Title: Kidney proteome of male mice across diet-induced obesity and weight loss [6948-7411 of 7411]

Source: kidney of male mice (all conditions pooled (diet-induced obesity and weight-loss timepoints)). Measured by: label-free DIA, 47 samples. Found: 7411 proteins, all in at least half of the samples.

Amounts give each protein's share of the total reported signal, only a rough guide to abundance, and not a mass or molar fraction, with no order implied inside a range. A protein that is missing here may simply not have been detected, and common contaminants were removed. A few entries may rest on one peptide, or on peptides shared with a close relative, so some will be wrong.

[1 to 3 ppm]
Gene	Accession	Name
Aar2	Q9D2V5	Protein AAR2 homolog
Abcb5	B5X0E4	ATP-binding cassette sub-family B member 5
Abcc9	P70170	ATP-binding cassette sub-family C member 9
Abl2	Q4JIM5	Tyrosine-protein kinase ABL2
Ablim2	Q8BL65	Actin-binding LIM protein 2
Adamtsl4	Q80T21	ADAMTS-like protein 4
Aff4	Q9ESC8	AF4/FMR2 family member 4
Agmo	Q8BS35	Alkylglycerol monooxygenase
Ahdc1	Q6PAL7	Transcription factor Gibbin
Ahsa2	Q8N9S3	Activator of 90 kDa heat shock protein ATPase homolog 2
Ankrd46	Q8BTZ5	Ankyrin repeat domain-containing protein 46
Ano1	Q8BHY3	Anoctamin-1
Apaf1	O88879	Apoptotic protease-activating factor 1
Apbb1ip	Q8R5A3	Amyloid beta A4 precursor protein-binding family B member 1-interacting protein
Apoa5	Q8C7G5	Apolipoprotein A-V
Appbp2	Q9DAX9	Amyloid protein-binding protein 2
Arg1	Q61176	Arginase-1
Arhgap29	Q8CGF1	Rho GTPase-activating protein 29
Atl1	Q8BH66	Atlastin-1
Atp8b1	Q148W0	Phospholipid-transporting ATPase IC
B3galt6	Q91Z92	Beta-1,3-galactosyltransferase 6
Bbs1	Q3V3N7	BBSome complex member BBS1
Bbs7	Q8K2G4	BBSome complex member BBS7
Bcdin3d	Q91YP1	RNA 5'-monophosphate methyltransferase
Bfar	Q8R079	Bifunctional apoptosis regulator
C9orf72	Q6DFW0	Guanine nucleotide exchange factor C9orf72 homolog
Cblc	Q80XL1	E3 ubiquitin-protein ligase CBL-C
Cbx6	Q9DBY5	Chromobox protein homolog 6
Ccdc86	Q9JJ89	Coiled-coil domain-containing protein 86
Ccm2	Q8K2Y9	Cerebral cavernous malformations protein 2 homolog
Ccnt1	Q9QWV9	Cyclin-T1
Cela3b	Q9CQ52	Chymotrypsin-like elastase family member 3B
Chd1l	Q9CXF7	Chromodomain-helicase-DNA-binding protein 1-like
Chd7	A2AJK6	Chromodomain-helicase-DNA-binding protein 7
Chd8	Q09XV5	Chromodomain-helicase-DNA-binding protein 8
Chmp4c	Q9D7F7	Charged multivesicular body protein 4c
Cic	Q924A2	Protein capicua homolog
Clec16a	Q80U30	Protein CLEC16A
Clk3	O35492	Dual specificity protein kinase CLK3
Cnbp	P53996	CCHC-type zinc finger nucleic acid binding protein
Col6a5	A6H584	Collagen alpha-5(VI) chain
Cpa1	Q7TPZ8	Carboxypeptidase A1
Cpne2	P59108	Copine-2
Ctdspl2	Q8BG15	CTD small phosphatase-like protein 2
Custos	Q3UY34	Protein CUSTOS
Dcdc2c	Q9D1B8	Doublecortin domain-containing protein 2C
Def8	Q99J78	Differentially expressed in FDCP 8
Dmwd	Q08274	Dystrophia myotonica WD repeat-containing protein
Dnajb9	Q9QYI6	DnaJ homolog subfamily B member 9
Dnajc17	Q91WT4	DnaJ homolog subfamily C member 17
Dppa4	Q8CCG4	Developmental pluripotency-associated protein 4
Dpy19l1	A6X919	Protein C-mannosyl-transferase DPY19L1
Eapp	Q5BU09	E2F-associated phosphoprotein
Eef2k	O08796	Eukaryotic elongation factor 2 kinase
Elane	Q3UP87	Neutrophil elastase
Eola1	Q9D1F3	Protein EOLA1
Ep400	Q8CHI8	E1A-binding protein p400
Eva1b	Q8K2Y3	Protein eva-1 homolog B
Ezh1	P70351	Histone-lysine N-methyltransferase EZH1
Fastkd1	Q6DI86	FAST kinase domain-containing protein 1, mitochondrial
Fdft1	P53798	Squalene synthase
Fkbp10	Q61576	Peptidyl-prolyl cis-trans isomerase FKBP10
Foxo1	Q9R1E0	Forkhead box protein O1
Foxo3	Q9WVH4	Forkhead box protein O3
Gap43	P06837	Neuromodulin
Gas2l1	Q8JZP9	GAS2-like protein 1
Ginm1	Q91WR6	Glycoprotein integral membrane protein 1
Gnptg	Q6S5C2	N-acetylglucosamine-1-phosphotransferase subunit gamma
Gpalpp1	Q69ZC8	GPALPP motifs-containing protein 1
Gpatch1	Q9DBM1	G patch domain-containing protein 1
Gpcpd1	Q8C0L9	Glycerophosphocholine phosphodiesterase GPCPD1
Gtf3c2	Q8BL74	General transcription factor 3C polypeptide 2
Heph	Q9Z0Z4	Hephaestin
Hps1	O08983	BLOC-3 complex member HPS1
Ifih1	Q8R5F7	Interferon-induced helicase C domain-containing protein 1
Inpp5e	Q9JII1	Phosphatidylinositol polyphosphate 5-phosphatase type IV
Ipcef1	Q5DU31	Interactor protein for cytohesin exchange factors 1
Irak2	Q8CFA1	Interleukin-1 receptor-associated kinase-like 2
Irf2	P23906	Interferon regulatory factor 2
Irs1	P35569	Insulin receptor substrate 1
Itgam	P05555	Integrin alpha-M
Jcad	Q5DTX6	Junctional cadherin 5-associated protein
Kansl2	Q8BQR4	KAT8 regulatory NSL complex subunit 2
Kctd9	Q80UN1	BTB/POZ domain-containing protein KCTD9
Lpxn	Q99N69	Leupaxin
Lrrc14	Q8VC16	Leucine-rich repeat-containing protein 14
Ltv1	Q6NSQ7	Protein LTV1 homolog
Lyst	P97412	Lysosomal-trafficking regulator
Magi3	Q9EQJ9	Membrane-associated guanylate kinase, WW and PDZ domain-containing protein 3
Map4k4	P97820	Mitogen-activated protein kinase kinase kinase kinase 4
Masp2	Q91WP0	Mannan-binding lectin serine protease 2
Mcm6	P97311	DNA replication licensing factor MCM6
Mdc1	Q5PSV9	Mediator of DNA damage checkpoint protein 1
Med12	A2AGH6	Mediator of RNA polymerase II transcription subunit 12
Med31	Q9CXU1	Mediator of RNA polymerase II transcription subunit 31
Mid1ip1	Q9CQ20	Mid1-interacting protein 1
Mief2	Q5NCS9	Mitochondrial dynamics protein MID49
Mrfap1	Q9CQL7	MORF4 family-associated protein 1
Msl3	Q9WVG9	MSL complex subunit 3
Mst1	P26928	Hepatocyte growth factor-like protein
Myh6	Q02566	Myosin-6
Myo1g	Q5SUA5	Unconventional myosin-Ig
Myo9a	Q8C170	Unconventional myosin-IXa
Myzap	Q3UIJ9	Myocardial zonula adherens protein
Nab1	Q61122	NGFI-A-binding protein 1
Nacc2	Q9DCM7	Nucleus accumbens-associated protein 2
Nat14	Q8BVG8	Probable N-acetyltransferase 14
Ncf2	O70145	Neutrophil cytosol factor 2
Ncor2	Q9WU42	Nuclear receptor corepressor 2
Nde1	Q9CZA6	Nuclear distribution protein nudE homolog 1
Nek1	P51954	Serine/threonine-protein kinase Nek1
Neo1	P97798	Neogenin
Neurl4	Q5NCX5	Neuralized-like protein 4
Nkap	Q9D0F4	NF-kappa-B-activating protein
Nle1	Q8VEJ4	Notchless protein homolog 1
Noc4l	Q8BHY2	Nucleolar complex protein 4 homolog
Npr2	Q6VVW5	Atrial natriuretic peptide receptor 2
Nr1d1	Q3UV55	Nuclear receptor subfamily 1 group D member 1
Nt5m	Q8VCE6	5'(3')-deoxyribonucleotidase, mitochondrial
Nudt22	Q9DD16	Uridine diphosphate glucose pyrophosphatase NUDT22
Orc4	O88708	Origin recognition complex subunit 4
Oscp1	Q8BHW2	Protein OSCP1
Paqr7	Q80ZE4	Membrane progestin receptor alpha
Pard6a	Q9Z101	Partitioning defective 6 homolog alpha
Parp10	Q8CIE4	Protein mono-ADP-ribosyltransferase PARP10
Peak1	Q69Z38	Inactive tyrosine-protein kinase PEAK1
Pgap4	Q91YV9	GPI-N-acetylgalactosamine transferase PGAP4
Phf10	Q9D8M7	PHD finger protein 10
Phip	Q8VDD9	PH-interacting protein
Pik3r2	O08908	Phosphatidylinositol 3-kinase regulatory subunit beta
Pja1	O55176	E3 ubiquitin-protein ligase Praja-1
Pkia	P63248	cAMP-dependent protein kinase inhibitor alpha
Pld2	P97813	Phospholipase D2
Plpp6	Q9D4F2	Polyisoprenoid diphosphate/phosphate phosphohydrolase PLPP6
Ppan	Q91YU8	Suppressor of SWI4 1 homolog
Prkd1	Q62101	Serine/threonine-protein kinase D1
Prr5l	A2AVJ5	Proline-rich protein 5-like
Pyhin1	Q8BV49	Pyrin and HIN domain-containing protein 1
Q91WD4	Q91WD4	UPF0415 protein C7orf25 homolog
Rab27b	Q99P58	Ras-related protein Rab-27B
Racgap1	Q9WVM1	Rac GTPase-activating protein 1
Rad51b	O35719	DNA repair protein RAD51 homolog 2
Ralgps2	Q9ERD6	Ras-specific guanine nucleotide-releasing factor RalGPS2
Rbm28	Q8CGC6	RNA-binding protein 28
Rbm33	Q9CXK9	RNA-binding protein 33
Rbm45	Q8BHN5	RNA-binding protein 45
Rbmx2	Q8R0F5	RNA-binding motif protein, X-linked 2
Rcor3	Q6PGA0	REST corepressor 3
Recql	Q9Z129	ATP-dependent DNA helicase Q1
Rgl2	Q61193	Ral guanine nucleotide dissociation stimulator-like 2
Rhbdl2	A2AGA4	Rhomboid-related protein 2
Rilpl2	Q99LE1	RILP-like protein 2
Rnf11	Q9QYK7	RING finger protein 11
Rpap2	Q8VC34	Putative RNA polymerase II subunit B1 CTD phosphatase Rpap2
Rrp9	Q91WM3	U3 small nucleolar RNA-interacting protein 2
Rsl24d1	Q99L28	Probable ribosome biogenesis protein RLP24
Rtf2	Q99K95	Replication termination factor 2
Scn4b	Q7M729	Sodium channel regulatory subunit beta-4
Sde2	Q8K1J5	Splicing regulator SDE2
Senp7	Q8BUH8	Sentrin-specific protease 7
Serpina12	Q7TMF5	Serpin A12
Shroom3	Q9QXN0	Protein Shroom3
Slc17a4	Q5NCM1	Probable small intestine urate exporter
Slc22a23	Q3UHH2	Solute carrier family 22 member 23
Slc26a2	Q62273	Sulfate transporter
Slc2a3	P32037	Solute carrier family 2, facilitated glucose transporter member 3
Slc4a8	Q8JZR6	Electroneutral sodium bicarbonate exchanger 1
Slx9	P58468	Ribosome biogenesis protein SLX9 homolog
Smc2	Q8CG48	Structural maintenance of chromosomes protein 2
Smim15	Q3UTD9	Small integral membrane protein 15
Snrk	Q8VDU5	SNF-related serine/threonine-protein kinase
Snx16	Q8C080	Sorting nexin-16
Spire1	Q52KF3	Protein spire homolog 1
Srek1ip1	Q4V9W2	Protein SREK1IP1
St7	Q99M96	Suppressor of tumorigenicity 7 protein
Supt7l	Q9CZV5	STAGA complex 65 subunit gamma
Szt2	A2A9C3	KICSTOR complex protein SZT2
Tada1	Q99LM9	Transcriptional adapter 1
Tcf12	Q61286	Transcription factor 12
Tcp11l2	Q8K1H7	T-complex protein 11-like protein 2
Tdpoz2	Q717B2	TD and POZ domain-containing protein 2
Tent4b	Q68ED3	Terminal nucleotidyltransferase 4B
Terf2ip	Q91VL8	Telomeric repeat-binding factor 2-interacting protein 1
Th	P24529	Tyrosine 3-monooxygenase
Tia1	P52912	Cytotoxic granule associated RNA binding protein TIA1
Tie1	Q06806	Tyrosine-protein kinase receptor Tie-1
Tifa	Q793I8	TRAF-interacting protein with FHA domain-containing protein A
Timeless	Q9R1X4	Protein timeless homolog
Tmco4	Q91WU4	Transmembrane and coiled-coil domain-containing protein 4
Tmem164	Q6PHN7	Transmembrane protein 164
Tmem178a	Q9CZ16	Transmembrane protein 178A
Tmem247	Q497K7	Transmembrane protein 247
Tmem38a	Q3TMP8	Trimeric intracellular cation channel type A
Tnrc6b	Q8BKI2	Trinucleotide repeat-containing gene 6B protein
Traf3ip1	Q149C2	TRAF3-interacting protein 1
Traf7	Q922B6	E3 ubiquitin-protein ligase TRAF7
Tspan11	Q9D1D1	Tetraspanin-11
Tuft1	O08970	Tuftelin
Ubash3b	Q8BGG7	Ubiquitin-associated and SH3 domain-containing protein B
Ubn1	Q4G0F8	Ubinuclein-1
Urah	Q9CRB3	5-hydroxyisourate hydrolase
Ushbp1	Q8R370	Harmonin-binding protein USHBP1
Usp40	Q8BWR4	Ubiquitin carboxyl-terminal hydrolase 40
Usp48	Q3V0C5	Ubiquitin carboxyl-terminal hydrolase 48
Utp25	Q8BTT6	U3 small nucleolar RNA-associated protein 25 homolog
Veph1	A1A535	Ventricular zone-expressed PH domain-containing protein 1
Xpo6	Q924Z6	Exportin-6
Zfand3	Q497H0	AN1-type zinc finger protein 3
Zmym2	Q9CU65	Zinc finger MYM-type protein 2
Znf219	Q6IQX8	Zinc finger protein 219
Znf280c	Q6P3Y5	Zinc finger protein 280C
Znf592	Q8BHZ4	Zinc finger protein 592

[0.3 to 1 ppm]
Gene	Accession	Description
Abcg3	Q99P81	ATP-binding cassette sub-family G member 3
Adat3	Q6PAT0	Probable inactive tRNA-specific adenosine deaminase-like protein 3
Ahsp	Q9CY02	Alpha-hemoglobin-stabilizing protein
Amdhd1	Q9DBA8	Probable imidazolonepropionase
Amotl2	Q8K371	Angiomotin-like protein 2
Ankar	A2RT91	Ankyrin and armadillo repeat-containing protein
Ankrd33b	Q3U0L2	Ankyrin repeat domain-containing protein 33B
Ankrd52	Q8BTI7	Serine/threonine-protein phosphatase 6 regulatory ankyrin repeat subunit C
Anks6	Q6GQX6	Ankyrin repeat and SAM domain-containing protein 6
Antxr1	Q9CZ52	Anthrax toxin receptor 1
Arel1	Q8CHG5	Apoptosis-resistant E3 ubiquitin protein ligase 1
Arhgap23	Q69ZH9	Rho GTPase-activating protein 23
Arhgef3	Q91X46	Rho guanine nucleotide exchange factor 3
Arid4a	F8VPQ2	AT-rich interactive domain-containing protein 4A
Ark2n	Q8BH50	Protein ARK2N
Armc5	Q5EBP3	Armadillo repeat-containing protein 5
Arnt/Arnt2	P53762	Aryl hydrocarbon receptor nuclear translocator
Atg101	Q9D8Z6	Autophagy-related protein 101
Atg13	Q91YI1	Autophagy-related protein 13
B4galt7	Q8R087	Beta-1,4-galactosyltransferase 7
Bend5	Q8C6D4	BEN domain-containing protein 5
Brd9	Q3UQU0	Bromodomain-containing protein 9
Btbd9	Q8C726	BTB/POZ domain-containing protein 9
Card10	P58660	Caspase recruitment domain-containing protein 10
Ccdc137	Q8R0K4	Coiled-coil domain-containing protein 137
Ccdc171	E9Q1U1	Coiled-coil domain-containing protein 171
Ccdc40	Q8BI79	Coiled-coil domain-containing protein 40
Ccnd3	P30282	G1/S-specific cyclin-D3
Cd2	P08920	T-cell surface antigen CD2
Cdan1	Q8CC12	Codanin-1
Cds1	P98191	Phosphatidate cytidylyltransferase 1
Cebpz	P53569	CCAAT/enhancer-binding protein zeta
Cep170	Q6A065	Centrosomal protein of 170 kDa
Cers5	Q9D6K9	Ceramide synthase 5
Ces2a	Q8QZR3	Pyrethroid hydrolase Ces2a
Cetn3	O35648	Centrin-3
Cptp	Q8BS40	Ceramide-1-phosphate transfer protein
Csgalnact1	Q8BJQ9	Chondroitin sulfate N-acetylgalactosaminyltransferase 1
Csrp3	P50462	Cysteine and glycine-rich protein 3
Cxxc1	Q9CWW7	CXXC-type zinc finger protein 1
Dchs1	E9PVD3	Protocadherin-16
Ddx10	Q80Y44	Probable ATP-dependent RNA helicase DDX10
Ddx31	Q6NZQ2	ATP-dependent DNA helicase DDX31
Ddx55	Q6ZPL9	ATP-dependent RNA helicase DDX55
Dffa	O54786	DNA fragmentation factor subunit alpha
Dgkg	Q91WG7	Diacylglycerol kinase gamma
Dhps	Q3TXU5	Deoxyhypusine synthase
Dio1	Q61153	Type I iodothyronine deiodinase
Dnaaf9	Q7TT23	Dynein axonemal assembly factor 9
Dnai4	E9PYY5	Dynein axonemal intermediate chain 4
Dqx1	Q924H9	ATP-dependent RNA helicase homolog DQX1
E2f4	Q8R0K9	Transcription factor E2F4
Eif2ak4	Q9QZ05	eIF-2-alpha kinase GCN2
Ep300	B2RWS6	Histone acetyltransferase p300
Epha2	Q03145	Ephrin type-A receptor 2
Epx	P49290	Eosinophil peroxidase
Fam118b	Q8C569	Protein FAM118B
Fancm	Q8BGE5	Fanconi anemia group M protein homolog
Fbln2	P37889	Fibulin-2
Fbxo9	Q8BK06	F-box only protein 9
Fbxw5	Q9QXW2	F-box/WD repeat-containing protein 5
Fgd2	Q8BY35	FYVE, RhoGEF and PH domain-containing protein 2
Fiz1	Q9WTJ4	Flt3-interacting zinc finger protein 1
Flywch2	Q9CQE9	FLYWCH family member 2
Fmod	P50608	Fibromodulin
Fndc3b	Q6NWW9	Fibronectin type III domain-containing protein 3B
Foxj2	Q9ES18	Forkhead box protein J2
Frmd4b	Q920B0	FERM domain-containing protein 4B
Galnt4	O08832	Polypeptide N-acetylgalactosaminyltransferase 4
Gimap5/Gimap3	Q8BWF2	GTPase IMAP family member 5
Gkn2	Q9CQS6	Gastrokine-2
Gla	P51569	Alpha-galactosidase A
Gpatch8	A2A6A1	G patch domain-containing protein 8
Gpc3	Q8CFZ4	Glypican-3
Gps2	Q921N8	G protein pathway suppressor 2
Gspt2	Q149F3	Eukaryotic peptide chain release factor GTP-binding subunit ERF3B
Gstcd	Q5RL51	Glutathione S-transferase C-terminal domain-containing protein
Hebp2	Q9WU63	Heme-binding protein 2
Helz2	E9QAM5	3'-5' exoribonuclease HELZ2
Hmcn1	D3YXG0	Hemicentin-1
Hpf1	Q8CFE2	Histone PARylation factor 1
Idua	P48441	Alpha-L-iduronidase
Ifngr1	P15261	Interferon gamma receptor 1
Igf2bp1	O88477	Insulin-like growth factor 2 mRNA-binding protein 1
Igkv9-120	P01639	Immunoglobulin kappa chain variable 9-120
Ing4	Q8C0D7	Inhibitor of growth protein 4
Insig2	Q91WG1	Insulin-induced gene 2 protein
Intu	Q059U7	Protein inturned
Irs2	P81122	Insulin receptor substrate 2
Itgb4	A2A863	Integrin beta-4
Kctd6	Q8BNL5	BTB/POZ domain-containing protein KCTD6
Klf13	Q9JJZ6	Krueppel-like factor 13
Klhdc2	Q4G5Y1	Kelch domain-containing protein 2
Kmt2a	P55200	Histone-lysine N-methyltransferase 2A
Kri1	Q8VDQ9	Protein KRI1 homolog
Lamc2	Q61092	Laminin subunit gamma-2
Lhx3	P50481	LIM/homeobox protein Lhx3
Lig4	Q8BTF7	DNA ligase 4
Lrrc58	Q3UGP9	Leucine-rich repeat-containing protein 58
Lsm5	P62322	U6 snRNA-associated Sm-like protein LSm5
Mapk13	Q9Z1B7	Mitogen-activated protein kinase 13
Mast3	Q3U214	Microtubule-associated serine/threonine-protein kinase 3
Mast4	Q811L6	Microtubule-associated serine/threonine-protein kinase 4
Mcm2	P97310	DNA replication licensing factor MCM2
Mcm3	P25206	DNA replication licensing factor MCM3
Mcrs1	Q99L90	Microspherule protein 1
Med13	Q5SWW4	Mediator of RNA polymerase II transcription subunit 13
Mettl14	Q3UIK4	N(6)-adenosine-methyltransferase non-catalytic subunit METTL14
Mettl5	Q8K1A0	rRNA N(6)-adenosine-methyltransferase METTL5
Mmp15/Mmp14/Mmp24	O54732	Matrix metalloproteinase-15
Mms22l	B1AUR6	Protein MMS22-like
Mns1	Q61884	Meiosis-specific nuclear structural protein 1
Mtcl2	E1U8D0	Microtubule cross-linking factor 2
Myl1	P05977	Myosin light chain 1/3, skeletal muscle isoform
Napepld	Q8BH82	N-acyl-phosphatidylethanolamine-hydrolyzing phospholipase D
Nbn	Q9R207	Nibrin
Nefl	P08551	Neurofilament light polypeptide
Nme6	O88425	Nucleoside diphosphate kinase 6
Nsmaf	O35242	Protein FAN
Numbl	O08919	Numb-like protein
Oas2	E9Q9A9	2'-5'-oligoadenylate synthase 2
Odf2	A3KGV1	Outer dense fiber protein 2
Orm2	P07361	Alpha-1-acid glycoprotein 2
P01750	P01750	Ig heavy chain V region 102
Padi2	Q08642	Protein-arginine deiminase type-2
Pag1	Q3U1F9	Phosphoprotein associated with glycosphingolipid-enriched microdomains 1
Parp2	O88554	Poly [ADP-ribose] polymerase 2
Pcp4l1	Q6W8Q3	Purkinje cell protein 4-like protein 1
Pi16	Q9ET66	Peptidase inhibitor 16
Plekha8	Q80W71	Pleckstrin homology domain-containing family A member 8
Plxna2	P70207	Plexin-A2
Polr1a	O35134	DNA-directed RNA polymerase I subunit RPA1
Pomp	Q9CQT5	Proteasome maturation protein
Pop5	Q9DB28	Ribonuclease P/MRP protein subunit POP5
Ppp1r13b	Q62415	Apoptosis-stimulating of p53 protein 1
Prss23	Q9D6X6	Serine protease 23
Ptpn12	P35831	Tyrosine-protein phosphatase non-receptor type 12
Ptpn4	Q9WU22	Tyrosine-protein phosphatase non-receptor type 4
Q91Z58	Q91Z58	Uncharacterized protein C6orf132 homolog
Q922M7	Q922M7	Ashwin
Q9CWU4	Q9CWU4	UPF0690 protein C1orf52 homolog
R3hcc1l	Q8BJM3	Coiled-coil domain-containing protein R3HCC1L
Rabl2	E9Q9D5	Rab-like protein 2A
Rad9a	Q9Z0F6	Cell cycle checkpoint control protein RAD9A
Rb1cc1	Q9ESK9	RB1-inducible coiled-coil protein 1
Rbm12b2/Rbm12b1	Q66JV4	RNA-binding protein 12B-B
Reck	Q9Z0J1	Reversion-inducing cysteine-rich protein with Kazal motifs
Reg2	Q08731	Lithostathine-2
Rere	Q80TZ9	Arginine-glutamic acid dipeptide repeats protein
Rfxap	Q8VCG9	Regulatory factor X-associated protein
Rhoj	Q9ER71	Rho-related GTP-binding protein RhoJ
Riok3	Q9DBU3	Serine/threonine-protein kinase RIO3
Rnf126	Q91YL2	E3 ubiquitin-protein ligase RNF126
Rnf141	Q99MB7	RING finger protein 141
Rnf5	O35445	E3 ubiquitin-protein ligase RNF5
Rpap1	Q80TE0	RNA polymerase II-associated protein 1
Rpl37	Q9D823	Large ribosomal subunit protein eL37
Rps6ka5	Q8C050	Ribosomal protein S6 kinase alpha-5
Rpusd2	Q149F1	Pseudouridylate synthase RPUSD2
Rrp36	Q3UFY0	Ribosomal RNA processing protein 36 homolog
Rsrp1	Q3UC65	Arginine/serine-rich protein 1
Rybp	Q8CCI5	RING1 and YY1-binding protein
Scn4a	Q9ER60	Sodium channel protein type 4 subunit alpha
Septin1	P42209	Septin-1
Sfswap	Q3USH5	Splicing factor, suppressor of white-apricot homolog
Shd	O88834	SH2 domain-containing adapter protein D
Shq1	Q7TMX5	Protein SHQ1 homolog
Siglec12	Q91Y57	Sialic acid-binding Ig-like lectin 12
Skida1	Q80YR3	SKI/DACH domain-containing protein 1
Slc36a4	Q8CH36	Neutral amino acid uniporter 4
Slit2	Q9R1B9	Slit homolog 2 protein
Smarcad1	Q04692	SWI/SNF-related matrix-associated actin-dependent regulator of chromatin subfamily A containing DEAD/H box 1
Smco4	Q9JIS3	Single-pass membrane and coiled-coil domain-containing protein 4
Smim11	Q99J19	Small integral membrane protein 11
Smim19	Q80ZU4	Small integral membrane protein 19
Snip1	Q8BIZ6	Smad nuclear-interacting protein 1
Socs6	Q9JLY0	Suppressor of cytokine signaling 6
Sp2	Q9D2H6	Transcription factor Sp2
Sp3	O70494	Transcription factor Sp3
Spata20	Q80YT5	Spermatogenesis-associated protein 20
Spats2l	Q91WJ7	SPATS2-like protein
Srd5a1	Q68FF9	3-oxo-5-alpha-steroid 4-dehydrogenase 1
Stap1	Q9JM90	Signal-transducing adaptor protein 1
Stk10	O55098	Serine/threonine-protein kinase 10
Susd3	Q9D176	Sushi domain-containing protein 3
Taf11	Q99JX1	Transcription initiation factor TFIID subunit 11
Taf7	Q9R1C0	Transcription initiation factor TFIID subunit 7
Tango6	Q8C3S2	Transport and Golgi organization protein 6 homolog
Tbc1d25	A1A5B6	TBC1 domain family member 25
Tma16	Q9CR02	Translation machinery-associated protein 16
Tmem131	O70472	Transmembrane protein 131
Tmem94	Q7TSH8	Transmembrane protein 94
Trim24	Q64127	Transcription intermediary factor 1-alpha
Trim41	Q5NCC3	E3 ubiquitin-protein ligase TRIM41
Trim44	Q9QXA7	Tripartite motif-containing protein 44
Troap	B7ZNG4	Tastin
Trpm4	Q7TN37	Transient receptor potential cation channel subfamily M member 4
Trub1	Q8C0D0	Pseudouridylate synthase TRUB1
Tti1	Q91V83	TELO2-interacting protein 1 homolog
Tubgcp5	Q8BKN5	Gamma-tubulin complex component 5
Ubxn2a	Q99KJ0	UBX domain-containing protein 2A
Ubxn8	Q9QZ49	UBX domain-containing protein 8
Unc80	Q8BLN6	Protein unc-80 homolog
Usp11	Q99K46	Ubiquitin carboxyl-terminal hydrolase 11
Usp20	Q8C6M1	Ubiquitin carboxyl-terminal hydrolase 20
Vezt	Q3ZK22	Vezatin
Wbp4	Q61048	WW domain-binding protein 4
Wwtr1	Q9EPK5	WW domain-containing transcription regulator protein 1
Yju2	Q9D6J3	Splicing factor YJU2
Zbed3	Q9D0L1	Zinc finger BED domain-containing protein 3
Zbp1	Q9QY24	Z-DNA-binding protein 1
Zbtb44	Q8R0A2	Zinc finger and BTB domain-containing protein 44
Zfand5	O88878	AN1-type zinc finger protein 5
Znf618	Q80YY7	Zinc finger protein 618
Znf691	Q3TDE8	Zinc finger protein 691
Znf800	Q0VEE6	Zinc finger protein 800
Zranb2	Q9R020	Zinc finger Ran-binding domain-containing protein 2

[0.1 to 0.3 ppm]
Symbol	Accession	Name
Ankrd11	E9Q4F7	Ankyrin repeat domain-containing protein 11
Arhgap31	A6X8Z5	Rho GTPase-activating protein 31
Atn1	O35126	Atrophin-1
Atp6v1g2	Q9WTT4	V-type proton ATPase subunit G 2
Banp	Q8VBU8	Protein BANP
Baz1a	O88379	Bromodomain adjacent to zinc finger domain protein 1A
Efcab5	A0JP43	EF-hand calcium-binding domain-containing protein 5
Fchsd1	Q6PFY1	F-BAR and double SH3 domains protein 1
Frs2	Q8C180	Fibroblast growth factor receptor substrate 2
Ifi205a	Q8CGE8	Interferon-activable protein 205-A
Itgb1bp1	O35671	Integrin beta-1-binding protein 1
Leng1	Q9DB98	Leukocyte receptor cluster member 1 homolog
Mlh1	Q9JK91	DNA mismatch repair protein Mlh1
Nsrp1	Q5NCR9	Nuclear speckle splicing regulatory protein 1
Oaf	Q8QZR4	Out at first protein homolog
Ppp4r3b	Q922R5	Serine/threonine-protein phosphatase 4 regulatory subunit 3B
Q80X32	Q80X32	UPF0461 protein C5orf24 homolog
Rlim	Q9WTV7	E3 ubiquitin-protein ligase RLIM
S100b	P50114	Protein S100-B
Slc25a14	Q9Z2B2	Brain mitochondrial carrier protein 1
Slc39a1	Q9QZ03	Zinc transporter ZIP1
Smcp	P15265	Sperm mitochondrial-associated cysteine-rich protein
Snx32	Q80ZJ7	Sorting nexin-32
Spata1	Q9D5R4	Spermatogenesis-associated protein 1
Tnrc6a	Q3UHK8	Trinucleotide repeat-containing gene 6A protein
Usp45	Q8K387	Ubiquitin carboxyl-terminal hydrolase 45
Usp53	P15975	Ubiquitin carboxyl-terminal hydrolase 53
Yaf2	Q99LW6	YY1-associated factor 2
Zbtb17	Q60821	Zinc finger and BTB domain-containing protein 17
Znf503	Q7TMA2	Zinc finger protein 503

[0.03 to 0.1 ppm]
Gene name	Protein id	Description
Fosl1	P48755	Fos-related antigen 1
Slc39a6	Q8C145	Zinc transporter ZIP6
Znf106	O88466	Zinc finger protein 106

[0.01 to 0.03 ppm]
Gene name	Accession	Description
Ripk4	Q9ERK0	Receptor-interacting serine/threonine-protein kinase 4
Trerf1	Q8BXJ2	Transcriptional-regulating factor 1